# ZC3HAV1 Zinc finger CCCH-type containing, antiviral 1, Bos taurus [E1BCF8]

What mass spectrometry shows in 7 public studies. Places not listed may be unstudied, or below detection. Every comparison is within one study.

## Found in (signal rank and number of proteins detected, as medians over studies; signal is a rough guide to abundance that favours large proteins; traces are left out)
  granulosa cells — no. 1100 of 4100 (1 study)
  MDBK cells (Bos taurus with Caprine alphaherpesvirus 1) — no. 1400 of 3100 (1 study)
  MDBK cells — no. 1500 of 3100 (1 study)
  rumen epithelium — no. 1600 of 3000 (1 study)
  myoblasts — no. 2000 of 4800 (1 study)
  arcuate nucleus — no. 2000 of 4300 (1 study)
  anterior pituitary — no. 2600 of 3800 (1 study)
  testis — no. 2900 of 4400 (1 study)

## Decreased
  primary bovine myoblast lines derived from skeletal muscle and expanded in culture; conventional differentiation medium vs undifferentiated myoblasts in myoblast medium: 1.5-fold (n=2)